acoL – Dihydrolipoyl dehydrogenase, Bacillus subtilis

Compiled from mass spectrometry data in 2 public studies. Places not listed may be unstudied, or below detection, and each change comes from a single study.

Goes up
transition phase vs late exponential phase, wild type [Bacillus subtilis 168 cells grown in LB]: quantified only in WT transition (n=4)
transition phase vs late exponential phase, ymcA deletion [Bacillus subtilis 168 cells grown in LB]: quantified only in ΔymcA transition (n=4)
transition phase vs late exponential phase, (p)ppGpp0 mutant [Bacillus subtilis 168 cells grown in LB]: quantified only in ppGpp0 transition (n=4)

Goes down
subtilin-induced IsaA production (2 h) vs non-induced [cytosolic fraction of Bacillus subtilis 168 carrying pRAG3::isaA grown in LB medium]: quantified only in non-induced (n=3)
subtilin-induced IsaA production (2 h) vs non-induced [crude membrane fraction of Bacillus subtilis 168 carrying pRAG3::isaA grown in LB medium]: 2.8× (n=3)